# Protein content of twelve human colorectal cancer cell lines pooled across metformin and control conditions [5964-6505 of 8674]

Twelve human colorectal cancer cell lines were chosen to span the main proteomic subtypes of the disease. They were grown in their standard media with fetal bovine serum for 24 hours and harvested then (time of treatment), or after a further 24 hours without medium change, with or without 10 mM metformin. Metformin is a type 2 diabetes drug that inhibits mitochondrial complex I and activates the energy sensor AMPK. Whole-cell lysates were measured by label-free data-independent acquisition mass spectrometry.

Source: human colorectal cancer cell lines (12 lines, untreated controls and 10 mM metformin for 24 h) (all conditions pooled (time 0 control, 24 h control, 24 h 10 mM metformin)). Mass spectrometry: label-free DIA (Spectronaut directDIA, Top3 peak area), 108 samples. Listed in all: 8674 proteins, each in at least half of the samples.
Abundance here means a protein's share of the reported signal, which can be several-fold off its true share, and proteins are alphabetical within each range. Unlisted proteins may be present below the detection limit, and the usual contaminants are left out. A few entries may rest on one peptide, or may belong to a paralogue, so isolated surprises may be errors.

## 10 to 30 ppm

| symbol | name |
| --- | --- |
| AADAT | Kynurenine/alpha-aminoadipate aminotransferase, mitochondrial |
| ABCD1 | ATP-binding cassette sub-family D member 1 |
| ABHD17A | Alpha/beta hydrolase domain-containing protein 17A |
| ACAD10 | Acyl-CoA dehydrogenase family member 10 |
| ACOX3 | Peroxisomal acyl-coenzyme A oxidase 3 |
| ACP6 | Lysophosphatidic acid phosphatase type 6 |
| ACTR5 | Actin-related protein 5 |
| ACVR1B | Activin receptor type-1B |
| ACY3 | N-acyl-aromatic-L-amino acid amidohydrolase (carboxylate-forming) |
| AFM | Afamin |
| AGAP1 | Arf-GAP with GTPase, ANK repeat and PH domain-containing protein 1 |
| AGAP3 | Arf-GAP with GTPase, ANK repeat and PH domain-containing protein 3 |
| AIRIM | AFG2-interacting ribosome maturation factor |
| AKAP10 | A-kinase anchor protein 10, mitochondrial |
| AKR1B1 | Aldo-keto reductase family 1 member B1 |
| ALDH1L2 | Mitochondrial 10-formyltetrahydrofolate dehydrogenase |
| ALKBH3 | Alpha-ketoglutarate-dependent dioxygenase alkB homolog 3 |
| AMPD3 | AMP deaminase 3 |
| AMZ2 | Archaemetzincin-2 |
| ANKIB1 | Ankyrin repeat and IBR domain-containing protein 1 |
| ANKRD54 | Ankyrin repeat domain-containing protein 54 |
| AOC1 | Diamine oxidase [copper-containing] |
| AP1S3 | AP-1 complex subunit sigma-3 |
| AP3M2 | AP-3 complex subunit mu-2 |
| APAF1 | Apoptotic protease-activating factor 1 |
| APBB2 | Amyloid beta precursor protein binding family B member 2 |
| APC | Adenomatous polyposis coli protein |
| APOBEC3F | DNA dC->dU-editing enzyme APOBEC-3F |
| ARB2A | Cotranscriptional regulator ARB2A |
| ARFGEF3 | Brefeldin A-inhibited guanine nucleotide-exchange protein 3 |
| ARHGAP32 | Rho GTPase-activating protein 32 |
| ARHGEF40 | Rho guanine nucleotide exchange factor 40 |
| ARL6 | ADP-ribosylation factor-like protein 6 |
| ARMC9 | LisH domain-containing protein ARMC9 |
| ARMH3 | Armadillo-like helical domain-containing protein 3 |
| ARSL | Arylsulfatase L |
| ASB15 | Ankyrin repeat and SOCS box protein 15 |
| ATF2 | Cyclic AMP-dependent transcription factor ATF-2 |
| ATF7 | Cyclic AMP-dependent transcription factor ATF-7 |
| ATG2B | Autophagy-related protein 2 homolog B |
| ATP11B | Phospholipid-transporting ATPase IF |
| ATP1A3 | Sodium/potassium-transporting ATPase subunit alpha-3 |
| ATRX | Transcriptional regulator ATRX |
| ATXN1 | Ataxin-1 |
| B3GLCT | Beta-1,3-glucosyltransferase |
| BAZ2A | Bromodomain adjacent to zinc finger domain protein 2A |
| BECN1 | Beclin-1 |
| BET1L | BET1-like protein |
| BICD2 | Protein bicaudal D homolog 2 |
| BIRC5 | Baculoviral IAP repeat-containing protein 5 |
| BOLA1 | BolA-like protein 1 |
| BPGM | Bisphosphoglycerate mutase |
| BPTF | Nucleosome-remodeling factor subunit BPTF |
| BRD8 | Bromodomain-containing protein 8 |
| BUB1B | Mitotic checkpoint serine/threonine-protein kinase BUB1 beta |
| C1orf174 | UPF0688 protein C1orf174 |
| C5orf24 | UPF0461 protein C5orf24 |
| CACTIN | Splicing factor Cactin |
| CACUL1 | CDK2-associated and cullin domain-containing protein 1 |
| CARD16 | Caspase recruitment domain-containing protein 16 |
| CASC3 | Protein CASC3 |
| CASP10 | Caspase-10 |
| CAV2 | Caveolin-2 |
| CBLC | E3 ubiquitin-protein ligase CBL-C |
| CBS | Cystathionine beta-synthase |
| CBX4 | E3 SUMO-protein ligase CBX4 |
| CCDC117 | Coiled-coil domain-containing protein 117 |
| CCDC127 | Coiled-coil domain-containing protein 127 |
| CCDC174 | Coiled-coil domain-containing protein 174 |
| CCDC59 | Thyroid transcription factor 1-associated protein 26 |
| CCDC91 | Coiled-coil domain-containing protein 91 |
| CCDC9B | Coiled-coil domain-containing protein 9B |
| CCM2 | Cerebral cavernous malformations 2 protein |
| CCNY | Cyclin-Y |
| CCNYL1 | Cyclin-Y-like protein 1 |
| CDA | Cytidine deaminase |
| CDC42BPG | Serine/threonine-protein kinase MRCK gamma |
| CDCA2 | Cell division cycle-associated protein 2 |
| CDK5RAP1 | Mitochondrial tRNA methylthiotransferase CDK5RAP1 |
| CDKN2AIPNL | CDKN2AIP N-terminal-like protein |
| CENPE | Centromere-associated protein E |
| CENPH | Centromere protein H |
| CENPO | Centromere protein O |
| CEP44 | Centrosomal protein of 44 kDa |
| CETN3 | Centrin-3 |
| CFB | Complement factor B |
| CHD3 | Chromodomain-helicase-DNA-binding protein 3 |
| CHEK2 | Serine/threonine-protein kinase Chk2 |
| CIB1 | Calcium and integrin-binding protein 1 |
| CLCN5 | H(+)/Cl(-) exchange transporter 5 |
| CLEC11A | C-type lectin domain family 11 member A |
| CLIC3 | Chloride intracellular channel protein 3 |
| CLK3 | Dual specificity protein kinase CLK3 |
| CLMN | Calmin |
| CLYBL | Citramalyl-CoA lyase, mitochondrial |
| CMIP | C-Maf-inducing protein |
| CNNM3 | Metal transporter CNNM3 |
| COA1 | Cytochrome c oxidase assembly factor 1 homolog |
| COA4 | Cytochrome c oxidase assembly factor 4 homolog, mitochondrial |
| COG3 | Conserved oligomeric Golgi complex subunit 3 |
| COMMD10 | COMM domain-containing protein 10 |
| COMMD3 | COMM domain-containing protein 3 |
| COMMD8 | COMM domain-containing protein 8 |
| CPNE7 | Copine-7 |
| CRCP | DNA-directed RNA polymerase III subunit RPC9 |
| CREG1 | Protein CREG1 |
| CRIP2 | Cysteine-rich protein 2 |
| CROT | Peroxisomal carnitine O-octanoyltransferase |
| CRTC2 | CREB-regulated transcription coactivator 2 |
| CRY1 | Cryptochrome-1 |
| CRYBG2 | Beta/gamma crystallin domain-containing protein 2 |
| CWF19L2 | CWF19-like protein 2 |
| CXXC1 | CXXC-type zinc finger protein 1 |
| CYHR1 | Cysteine and histidine-rich protein 1 |
| CYP20A1 | Cytochrome P450 20A1 |
| CZIB | CXXC motif containing zinc binding protein |
| DDX19B | ATP-dependent RNA helicase DDX19B |
| DENND4A | C-myc promoter-binding protein |
| DESI1 | Desumoylating isopeptidase 1 |
| DGKE | Diacylglycerol kinase epsilon |
| DHX35 | Probable ATP-dependent RNA helicase DHX35 |
| DHX40 | Probable ATP-dependent RNA helicase DHX40 |
| DLGAP5 | Disks large-associated protein 5 |
| DNAJB12 | DnaJ homolog subfamily B member 12 |
| DNAJC15 | DnaJ homolog subfamily C member 15 |
| DNAJC30 | DnaJ homolog subfamily C member 30, mitochondrial |
| DOCK1 | Dedicator of cytokinesis protein 1 |
| DOCK10 | Dedicator of cytokinesis protein 10 |
| DOCK5 | Dedicator of cytokinesis protein 5 |
| DOK1 | Docking protein 1 |
| DOLK | Dolichol kinase |
| DPY19L4 | Probable C-mannosyltransferase DPY19L4 |
| DUS1L | tRNA-dihydrouridine(16/17) synthase [NAD(P)(+)]-like |
| DUSP11 | RNA/RNP complex-1-interacting phosphatase |
| DVL3 | Segment polarity protein dishevelled homolog DVL-3 |
| DYRK1A | Dual specificity tyrosine-phosphorylation-regulated kinase 1A |
| EDEM3 | ER degradation-enhancing alpha-mannosidase-like protein 3 |
| EFCAB14 | EF-hand calcium-binding domain-containing protein 14 |
| EHBP1 | EH domain-binding protein 1 |
| EHF | ETS homologous factor |
| EIF2AK4 | eIF-2-alpha kinase GCN2 |
| ELL | RNA polymerase II elongation factor ELL |
| ELOF1 | Transcription elongation factor 1 homolog |
| ELP6 | Elongator complex protein 6 |
| ENTPD6 | Ectonucleoside triphosphate diphosphohydrolase 6 |
| EPB41L5 | Band 4.1-like protein 5 |
| EPHA1 | Ephrin type-A receptor 1 |
| EPHB2 | Ephrin type-B receptor 2 |
| EPHB4 | Ephrin type-B receptor 4 |
| ERCC1 | DNA excision repair protein ERCC-1 |
| ESPL1 | Separin |
| EXT2 | Exostosin-2 |
| EYA3 | Protein phosphatase EYA3 |
| F10 | Coagulation factor X |
| F3 | Tissue factor |
| FAAH | Fatty-acid amide hydrolase 1 |
| FAIM | Fas apoptotic inhibitory molecule 1 |
| FAM184B | Protein FAM184B |
| FAM204A | Protein FAM204A |
| FAM234A | Protein FAM234A |
| FAM32A | Protein FAM32A |
| FAM3B | Protein FAM3B |
| FAM83D | Protein FAM83D |
| FAM8A1 | Protein FAM8A1 |
| FASTKD1 | FAST kinase domain-containing protein 1, mitochondrial |
| FBLN2 | Fibulin-2 |
| FBXO21 | F-box only protein 21 |
| FBXO30 | F-box only protein 30 |
| FBXO6 | F-box only protein 6 |
| FBXW11 | F-box/WD repeat-containing protein 11 |
| FCGRT | IgG receptor FcRn large subunit p51 |
| FEZ2 | Fasciculation and elongation protein zeta-2 |
| FKBPL | FK506-binding protein-like |
| FOXO1 | Forkhead box protein O1 |
| FOXP1 | Forkhead box protein P1 |
| FOXP4 | Forkhead box protein P4 |
| FPGS | Folylpolyglutamate synthase, mitochondrial |
| FXYD3 | FXYD domain-containing ion transport regulator 3 |
| FZD7 | Frizzled-7 |
| GBP2 | Guanylate-binding protein 2 |
| GDAP1 | Ganglioside-induced differentiation-associated protein 1 |
| GDAP2 | Ganglioside-induced differentiation-associated protein 2 |
| GEMIN7 | Gem-associated protein 7 |
| GEMIN8 | Gem-associated protein 8 |
| GIGYF1 | GRB10-interacting GYF protein 1 |
| GMPR | GMP reductase 1 |
| GNL3L | Guanine nucleotide-binding protein-like 3-like protein |
| GOSR2 | Golgi SNAP receptor complex member 2 |
| GPATCH11 | G patch domain-containing protein 11 |
| GPATCH2 | G patch domain-containing protein 2 |
| GPCPD1 | Glycerophosphocholine phosphodiesterase GPCPD1 |
| GPR108 | Protein GPR108 |
| GSE1 | Genetic suppressor element 1 |
| GSTA2 | Glutathione S-transferase A2 |
| GSTCD | Glutathione S-transferase C-terminal domain-containing protein |
| GULP1 | PTB domain-containing engulfment adapter protein 1 |
| HAUS2 | HAUS augmin-like complex subunit 2 |
| HAUS6 | HAUS augmin-like complex subunit 6 |
| HDAC8 | Histone deacetylase 8 |
| HELZ2 | 3'-5' exoribonuclease HELZ2 |
| HERC5 | E3 ISG15--protein ligase HERC5 |
| HGH1 | Protein HGH1 homolog |
| HIRA | Protein HIRA |
| HLA-DRB1 | HLA class II histocompatibility antigen, DRB1 beta chain |
| HOMER1 | Homer protein homolog 1 |
| HOOK2 | Protein Hook homolog 2 |
| HPF1 | Histone PARylation factor 1 |
| HUS1 | Checkpoint protein HUS1 |
| ICMT | Protein-S-isoprenylcysteine O-methyltransferase |
| IFI16 | Gamma-interferon-inducible protein 16 |
| IFT22 | Intraflagellar transport protein 22 homolog |
| IL10RB | Interleukin-10 receptor subunit beta |
| IL13RA1 | Interleukin-13 receptor subunit alpha-1 |
| IL1RN | Interleukin-1 receptor antagonist protein |
| ING1 | Inhibitor of growth protein 1 |
| INPP4B | Inositol polyphosphate 4-phosphatase type II |
| INPP5K | Inositol polyphosphate 5-phosphatase K |
| INTS10 | Integrator complex subunit 10 |
| IREB2 | Iron-responsive element-binding protein 2 |
| ISG20 | Interferon-stimulated gene 20 kDa protein |
| ISG20L2 | Interferon-stimulated 20 kDa exonuclease-like 2 |
| ITGB6 | Integrin beta-6 |
| JAK1 | Tyrosine-protein kinase JAK1 |
| KALRN | Kalirin |
| KATNA1 | Katanin p60 ATPase-containing subunit A1 |
| KATNB1 | Katanin p80 WD40 repeat-containing subunit B1 |
| KCNK1 | Potassium channel subfamily K member 1 |
| KCTD14 | BTB/POZ domain-containing protein KCTD14 |
| KIAA1191 | Putative monooxygenase p33MONOX |
| KIF18B | Kinesin-like protein KIF18B |
| KIF22 | Kinesin-like protein KIF22 |
| KITLG | Kit ligand |
| KLF16 | Krueppel-like factor 16 |
| KLK10 | Kallikrein-10 |
| KMT2A | Histone-lysine N-methyltransferase 2A |
| KNSTRN | Small kinetochore-associated protein |
| LDAF1 | Lipid droplet assembly factor 1 |
| LDLR | Low-density lipoprotein receptor |
| LETMD1 | LETM1 domain-containing protein 1 |
| LPCAT4 | Lysophospholipid acyltransferase LPCAT4 |
| LPGAT1 | Acyl-CoA:lysophosphatidylglycerol acyltransferase 1 |
| LPIN2 | Phosphatidate phosphatase LPIN2 |
| LRP10 | Low-density lipoprotein receptor-related protein 10 |
| LRP6 | Low-density lipoprotein receptor-related protein 6 |
| LTN1 | E3 ubiquitin-protein ligase listerin |
| LYRM1 | LYR motif-containing protein 1 |
| LZTFL1 | Leucine zipper transcription factor-like protein 1 |
| MACC1 | Metastasis-associated in colon cancer protein 1 |
| MAN1A2 | Mannosyl-oligosaccharide 1,2-alpha-mannosidase IB |
| MANBA | Beta-mannosidase |
| MAP1B | Microtubule-associated protein 1B |
| MAP3K2 | Mitogen-activated protein kinase kinase kinase 2 |
| MAPK1IP1L | MAPK-interacting and spindle-stabilizing protein-like |
| MARVELD3 | MARVEL domain-containing protein 3 |
| MCRIP1 | Mapk-regulated corepressor-interacting protein 1 |
| MED12 | Mediator of RNA polymerase II transcription subunit 12 |
| MED19 | Mediator of RNA polymerase II transcription subunit 19 |
| MEF2D | Myocyte-specific enhancer factor 2D |
| METTL9 | Protein-L-histidine N-pros-methyltransferase |
| MGAT4B | Alpha-1,3-mannosyl-glycoprotein 4-beta-N-acetylglucosaminyltransferase B |
| MICAL1 | [F-actin]-monooxygenase MICAL1 |
| MICALL2 | MICAL-like protein 2 |
| MID1 | E3 ubiquitin-protein ligase Midline-1 |
| MIER1 | Mesoderm induction early response protein 1 |
| MISP3 | Uncharacterized protein MISP3 |
| MLPH | Melanophilin |
| MMGT1 | ER membrane protein complex subunit 5 |
| MPP1 | 55 kDa erythrocyte membrane protein |
| MPV17L2 | Mpv17-like protein 2 |
| MRNIP | MRN complex-interacting protein |
| MRPL33 | Large ribosomal subunit protein bL33m |
| MRS2 | Magnesium transporter MRS2 homolog, mitochondrial |
| MSLN | Mesothelin |
| MT1X | Metallothionein-1X |
| MT2A | Metallothionein-2 |
| MTARC1 | Mitochondrial amidoxime-reducing component 1 |
| MTFMT | Methionyl-tRNA formyltransferase, mitochondrial |
| MTFR1 | Mitochondrial fission regulator 1 |
| MTFR1L | Mitochondrial fission regulator 1-like |
| MTG2 | Mitochondrial ribosome-associated GTPase 2 |
| MTHFR | Methylenetetrahydrofolate reductase (NADPH) |
| MTM1 | Myotubularin |
| MTMR14 | Phosphatidylinositol-3,5-bisphosphate 3-phosphatase MTMR14 |
| MTRR | Methionine synthase reductase |
| MTX3 | Metaxin-3 |
| MX2 | Interferon-induced GTP-binding protein Mx2 |
| N4BP1 | NEDD4-binding protein 1 |
| NAA38 | N-alpha-acetyltransferase 38, NatC auxiliary subunit |
| NAB2 | NGFI-A-binding protein 2 |
| NANP | N-acylneuraminate-9-phosphatase |
| NBEAL1 | Neurobeachin-like protein 1 |
| NBL1 | Neuroblastoma suppressor of tumorigenicity 1 |
| NCAPD3 | Condensin-2 complex subunit D3 |
| NDOR1 | NADPH-dependent diflavin oxidoreductase 1 |
| NDUFC1 | NADH dehydrogenase [ubiquinone] 1 subunit C1, mitochondrial |
| NEBL | Nebulette |
| NEO1 | Neogenin |
| NFKBIE | NF-kappa-B inhibitor epsilon |
| NHLRC3 | NHL repeat-containing protein 3 |
| NPAT | Protein NPAT |
| NRBF2 | Nuclear receptor-binding factor 2 |
| NSUN6 | tRNA (cytosine(72)-C(5))-methyltransferase NSUN6 |
| NUDT12 | NAD-capped RNA hydrolase NUDT12 |
| NUDT15 | Nucleotide triphosphate diphosphatase NUDT15 |
| NUSAP1 | Nucleolar and spindle-associated protein 1 |
| OBI1 | ORC ubiquitin ligase 1 |
| OCC1 | Overexpressed in colon carcinoma 1 protein |
| ODF2 | Outer dense fiber protein 2 |
| OFD1 | Centriole and centriolar satellite protein OFD1 |
| OSBPL1A | Oxysterol-binding protein-related protein 1 |
| OSBPL5 | Oxysterol-binding protein-related protein 5 |
| OSGEPL1 | tRNA N6-adenosine threonylcarbamoyltransferase, mitochondrial |
| OXR1 | Oxidation resistance protein 1 |
| P3H3 | Prolyl 3-hydroxylase 3 |
| PACC1 | Proton-activated chloride channel |
| PAFAH2 | Platelet-activating factor acetylhydrolase 2, cytoplasmic |
| PAG1 | Phosphoprotein associated with glycosphingolipid-enriched microdomains 1 |
| PAK6 | Serine/threonine-protein kinase PAK 6 |
| PAN2 | PAN2-PAN3 deadenylation complex catalytic subunit PAN2 |
| PAXIP1 | PAX-interacting protein 1 |
| PBRM1 | Protein polybromo-1 |
| PBX1 | Pre-B-cell leukemia transcription factor 1 |
| PCNT | Pericentrin |
| PDE5A | cGMP-specific 3',5'-cyclic phosphodiesterase |
| PDRG1 | p53 and DNA damage-regulated protein 1 |
| PDZD8 | PDZ domain-containing protein 8 |
| PEA15 | Astrocytic phosphoprotein PEA-15 |
| PI4KA | Phosphatidylinositol 4-kinase alpha |
| PIGO | GPI ethanolamine phosphate transferase 3, catalytic subunit |
| PIK3CA | Phosphatidylinositol 4,5-bisphosphate 3-kinase catalytic subunit alpha isoform |
| PINX1 | PIN2/TERF1-interacting telomerase inhibitor 1 |
| PIP4K2B | Phosphatidylinositol 5-phosphate 4-kinase type-2 beta |
| PIP5K1B | Phosphatidylinositol 4-phosphate 5-kinase type-1 beta |
| PITPNC1 | Cytoplasmic phosphatidylinositol transfer protein 1 |
| PKNOX1 | Homeobox protein PKNOX1 |
| PLEKHA2 | Pleckstrin homology domain-containing family A member 2 |
| PLEKHJ1 | Pleckstrin homology domain-containing family J member 1 |
| PLEKHM1 | Pleckstrin homology domain-containing family M member 1 |
| PLSCR3 | Phospholipid scramblase 3 |
| PMS2P11 | Putative postmeiotic segregation increased 2-like protein 11 |
| POFUT2 | GDP-fucose protein O-fucosyltransferase 2 |
| POGK | Pogo transposable element with KRAB domain |
| POGLUT1 | Protein O-glucosyltransferase 1 |
| POLR3GL | DNA-directed RNA polymerase III subunit RPC7-like |
| POM121 | Nuclear envelope pore membrane protein POM 121 |
| POMGNT2 | Protein O-linked-mannose beta-1,4-N-acetylglucosaminyltransferase 2 |
| PPIP5K1 | Inositol hexakisphosphate and diphosphoinositol-pentakisphosphate kinase 1 |
| PPP1R12C | Protein phosphatase 1 regulatory subunit 12C |
| PPP2R5B | Serine/threonine-protein phosphatase 2A 56 kDa regulatory subunit beta isoform |
| PPP3CB | Serine/threonine-protein phosphatase 2B catalytic subunit beta isoform |
| PPTC7 | Protein phosphatase PTC7 homolog |
| PRAF2 | PRA1 family protein 2 |
| PRKAB2 | 5'-AMP-activated protein kinase subunit beta-2 |
| PRKAG2 | 5'-AMP-activated protein kinase subunit gamma-2 |
| PRKAR1B | cAMP-dependent protein kinase type I-beta regulatory subunit |
| PRKRIP1 | PRKR-interacting protein 1 |
| PRMT7 | Protein arginine N-methyltransferase 7 |
| PROSER1 | Proline and serine-rich protein 1 |
| PRXL2B | Prostamide/prostaglandin F synthase |
| PTEN | Phosphatidylinositol 3,4,5-trisphosphate 3-phosphatase and dual-specificity protein phosphatase PTEN |
| PTK2B | Protein-tyrosine kinase 2-beta |
| PTPN7 | Tyrosine-protein phosphatase non-receptor type 7 |
| PTPRE | Receptor-type tyrosine-protein phosphatase epsilon |
| PTRH1 | Peptidyl-tRNA hydrolase |
| PYROXD1 | Pyridine nucleotide-disulfide oxidoreductase domain-containing protein 1 |
| QKI | KH domain-containing RNA-binding protein QKI |
| QRSL1 | Glutamyl-tRNA(Gln) amidotransferase subunit A, mitochondrial |
| R3HDM4 | R3H domain-containing protein 4 |
| RAB24 | Ras-related protein Rab-24 |
| RAB29 | Ras-related protein Rab-7L1 |
| RABEP1 | Rab GTPase-binding effector protein 1 |
| RABL2A/RABL2B | Rab-like protein 2A |
| RAD51C | DNA repair protein RAD51 homolog 3 |
| RALGAPB | Ral GTPase-activating protein subunit beta |
| RASSF7 | Ras association domain-containing protein 7 |
| RBKS | Ribokinase |
| REEP3 | Receptor expression-enhancing protein 3 |
| REEP4 | Receptor expression-enhancing protein 4 |
| RELB | Transcription factor RelB |
| RFX1 | MHC class II regulatory factor RFX1 |
| RINT1 | RAD50-interacting protein 1 |
| RIOK1 | Serine/threonine-protein kinase RIO1 |
| RMND1 | Required for meiotic nuclear division protein 1 homolog |
| RMND5A | E3 ubiquitin-protein transferase RMND5A |
| RNASEH1 | Ribonuclease H1 |
| RND3 | Rho-related GTP-binding protein RhoE |
| RNF13 | E3 ubiquitin-protein ligase RNF13 |
| RNF14 | E3 ubiquitin-protein ligase RNF14 |
| RPF1 | Ribosome production factor 1 |
| RPP21 | Ribonuclease P protein subunit p21 |
| RPUSD3 | Mitochondrial mRNA pseudouridine synthase RPUSD3 |
| RSBN1 | Lysine-specific demethylase 9 |
| RXRB | Retinoic acid receptor RXR-beta |
| SAMD9L | Sterile alpha motif domain-containing protein 9-like |
| SAPCD2 | Suppressor APC domain-containing protein 2 |
| SAV1 | Protein salvador homolog 1 |
| SCFD2 | Sec1 family domain-containing protein 2 |
| SEC11C | Signal peptidase complex catalytic subunit SEC11C |
| SELENOO | Protein adenylyltransferase SelO, mitochondrial |
| SELENOS | Selenoprotein S |
| SEPTIN3 | Neuronal-specific septin-3 |
| SERINC1 | Serine incorporator 1 |
| SERPINB2 | Plasminogen activator inhibitor 2 |
| SETD1A | Histone-lysine N-methyltransferase SETD1A |
| SFT2D3 | Vesicle transport protein SFT2C |
| SFXN2 | Sideroflexin-2 |
| SGTB | Small glutamine-rich tetratricopeptide repeat-containing protein beta |
| SHKBP1 | SH3KBP1-binding protein 1 |
| SHROOM3 | Protein Shroom3 |
| SIK2 | Serine/threonine-protein kinase SIK2 |
| SIK3 | Serine/threonine-protein kinase SIK3 |
| SIPA1L1 | Signal-induced proliferation-associated 1-like protein 1 |
| SIRT1 | NAD-dependent protein deacetylase sirtuin-1 |
| SIRT2 | NAD-dependent protein deacetylase sirtuin-2 |
| SLC12A5 | Solute carrier family 12 member 5 |
| SLC15A4 | Solute carrier family 15 member 4 |
| SLC20A2 | Sodium-dependent phosphate transporter 2 |
| SLC25A32 | Solute carrier family 25 member 32 |
| SLC26A6 | Solute carrier family 26 member 6 |
| SLC27A3 | Long-chain fatty acid transport protein 3 |
| SLC30A5 | Proton-coupled zinc antiporter SLC30A5 |
| SLC31A1 | High affinity copper uptake protein 1 |
| SLC35A1 | CMP-sialic acid transporter |
| SLC38A7 | Sodium-coupled neutral amino acid transporter 7 |
| SLC6A6 | Sodium- and chloride-dependent taurine transporter |
| SMARCA2 | SWI/SNF-related matrix-associated actin-dependent regulator of chromatin subfamily A member 2 |
| SMC6 | Structural maintenance of chromosomes protein 6 |
| SMG7 | Nonsense-mediated mRNA decay factor SMG7 |
| SMG8 | Nonsense-mediated mRNA decay factor SMG8 |
| SMOC2 | SPARC-related modular calcium-binding protein 2 |
| SNX11 | Sorting nexin-11 |
| SNX33 | Sorting nexin-33 |
| SNX7 | Sorting nexin-7 |
| SOAT1 | Sterol O-acyltransferase 1 |
| SPAG5 | Sperm-associated antigen 5 |
| SPART | Spartin |
| SPAST | Spastin |
| SPECC1 | Cytospin-B |
| SPICE1 | Spindle and centriole-associated protein 1 |
| SPRY4 | Protein sprouty homolog 4 |
| SRGAP1 | SLIT-ROBO Rho GTPase-activating protein 1 |
| ST3GAL4 | CMP-N-acetylneuraminate-beta-galactosamide-alpha-2,3-sialyltransferase 4 |
| STEAP1 | STEAP1 protein |
| STK11IP | Serine/threonine-protein kinase 11-interacting protein |
| STX11 | Syntaxin-11 |
| STX2 | Syntaxin-2 |
| SUFU | Suppressor of fused homolog |
| SUPT7L | STAGA complex 65 subunit gamma |
| TADA1 | Transcriptional adapter 1 |
| TADA3 | Transcriptional adapter 3 |
| TANC1 | Protein TANC1 |
| TAPBPL | Tapasin-related protein |
| TASOR | Protein TASOR |
| TBC1D22A | TBC1 domain family member 22A |
| TBCEL | Tubulin-specific chaperone cofactor E-like protein |
| TBPL1 | TATA box-binding protein-like 1 |
| TBX3 | T-box transcription factor TBX3 |
| TCEAL1 | Transcription elongation factor A protein-like 1 |
| TCF25 | Ribosome quality control complex subunit TCF25 |
| TDRD3 | Tudor domain-containing protein 3 |
| TEDC1 | Tubulin epsilon and delta complex protein 1 |
| TEFM | Transcription elongation factor, mitochondrial |
| TENT4B | Terminal nucleotidyltransferase 4B |
| TGS1 | Trimethylguanosine synthase |
| THAP12 | 52 kDa repressor of the inhibitor of the protein kinase |
| TIMELESS | Protein timeless homolog |
| TIMM29 | Mitochondrial import inner membrane translocase subunit Tim29 |
| TK2 | Thymidine kinase 2, mitochondrial |
| TLE5 | TLE family member 5 |
| TMCO4 | Transmembrane and coiled-coil domain-containing protein 4 |
| TMEM135 | Transmembrane protein 135 |
| TMEM181 | Transmembrane protein 181 |
| TMEM259 | Membralin |
| TMEM30B | Cell cycle control protein 50B |
| TMEM54 | Transmembrane protein 54 |
| TMEM62 | Transmembrane protein 62 |
| TMEM9B | Transmembrane protein 9B |
| TNRC18 | Trinucleotide repeat-containing gene 18 protein |
| TONSL | Tonsoku-like protein |
| TPBG | Trophoblast glycoprotein |
| TPRG1L | Tumor protein p63-regulated gene 1-like protein |
| TRADD | Tumor necrosis factor receptor type 1-associated DEATH domain protein |
| TRAF3IP2 | E3 ubiquitin ligase TRAF3IP2 |
| TRAPPC14 | Trafficking protein particle complex subunit 14 |
| TRAPPC2/TRAPPC2B | Trafficking protein particle complex subunit 2 |
| TRAPPC9 | Trafficking protein particle complex subunit 9 |
| TRIM22 | E3 ubiquitin-protein ligase TRIM22 |
| TRIM3 | Tripartite motif-containing protein 3 |
| TRIM31 | E3 ubiquitin-protein ligase TRIM31 |
| TRIM44 | Tripartite motif-containing protein 44 |
| TRIP11 | Thyroid receptor-interacting protein 11 |
| TRIT1 | tRNA dimethylallyltransferase |
| TRUB2 | Pseudouridylate synthase TRUB2, mitochondrial |
| TSC22D1 | TSC22 domain family protein 1 |
| TSPAN31 | Tetraspanin-31 |
| TTC14 | Tetratricopeptide repeat protein 14 |
| TTC39C | Tetratricopeptide repeat protein 39C |
| TTF2 | Transcription termination factor 2 |
| TTYH3 | Protein tweety homolog 3 |
| TXNL4B | Thioredoxin-like protein 4B |
| UBA7 | Ubiquitin-like modifier-activating enzyme 7 |
| UCKL1 | Uridine-cytidine kinase-like 1 |
| UGT1A10 | UDP-glucuronosyltransferase 1A10 |
| UIMC1 | BRCA1-A complex subunit RAP80 |
| UNC13D | Protein unc-13 homolog D |
| UNK | RING finger protein unkempt homolog |
| UPB1 | Beta-ureidopropionase |
| UQCC4 | Ubiquinol-cytochrome c reductase complex assembly factor 4 |
| USP13 | Ubiquitin carboxyl-terminal hydrolase 13 |
| USP19 | Ubiquitin carboxyl-terminal hydrolase 19 |
| USP34 | Ubiquitin carboxyl-terminal hydrolase 34 |
| USP4 | Ubiquitin carboxyl-terminal hydrolase 4 |
| USP46 | Ubiquitin carboxyl-terminal hydrolase 46 |
| UVRAG | UV radiation resistance-associated gene protein |
| VANGL1 | Vang-like protein 1 |
| VMA22 | Vacuolar ATPase assembly protein VMA22 |
| VPS37A | Vacuolar protein sorting-associated protein 37A |
| VPS37B | Vacuolar protein sorting-associated protein 37B |
| VPS41 | Vacuolar protein sorting-associated protein 41 homolog |
| VPS8 | Vacuolar protein sorting-associated protein 8 homolog |
| VRK3 | Serine/threonine-protein kinase VRK3 |
| WDR20 | WD repeat-containing protein 20 |
| WDR73 | Integrator complex assembly factor WDR73 |
| WEE1 | Wee1-like protein kinase |
| XPA | DNA repair protein complementing XP-A cells |
| XXYLT1 | Xyloside xylosyltransferase 1 |
| YBX2 | Y-box-binding protein 2 |
| YIPF1 | Protein YIPF1 |
| ZFHX2 | Zinc finger homeobox protein 2 |
| ZFYVE26 | Zinc finger FYVE domain-containing protein 26 |
| ZMIZ2 | Zinc finger MIZ domain-containing protein 2 |
| ZMYM4 | Zinc finger MYM-type protein 4 |
| ZNF12 | Zinc finger protein 12 |
| ZNF143 | Zinc finger protein 143 |
| ZNF281 | Zinc finger protein 281 |
| ZNF318 | Zinc finger protein 318 |
| ZNF574 | Zinc finger protein 574 |
| ZNF579 | Zinc finger protein 579 |
| ZNF592 | Zinc finger protein 592 |
| ZNF668 | Zinc finger protein 668 |
| ZNHIT2 | Zinc finger HIT domain-containing protein 2 |
| ZYG11B | Protein zyg-11 homolog B |